## At5g50860, Protein kinase superfamily protein in Arabidopsis thaliana

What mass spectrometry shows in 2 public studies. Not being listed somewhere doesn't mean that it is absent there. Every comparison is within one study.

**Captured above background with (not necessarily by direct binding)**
  streptavidin pull-downs from 5-day-old Arabidopsis thaliana whole seedlings; TurboID-YFP-LTI6b pull-down vs no-bait background control, in Col-0: quantified only in Col-0 LTI6b bait (n=3)
  streptavidin pull-downs from biotin-treated Col-0 seedlings expressing TurboID-YFP-LTI6b vs streptavidin pull-downs from biotin-treated Col-0 seedlings without TurboID construct; TurboID-YFP-LTI6b pull-down vs untagged Col-0 background: quantified only in LTI6b in Col-0 (n=3)
  streptavidin pull-downs from biotin-treated rhm1-1 mutant seedlings expressing TurboID-YFP-LTI6b vs streptavidin pull-downs from biotin-treated rhm1-1 mutant seedlings without TurboID construct; TurboID-YFP-LTI6b pull-down vs untagged rhm1-1 background: quantified only in LTI6b in rhm1-1 (n=3)
  miniTurbo proximity-labelling pull-downs from Arabidopsis thaliana seedlings; NRL5-miniTurbo pull-down vs promoter-only YFP-miniTurbo, both under low water potential: quantified only in NRL5 low water potential (n=4)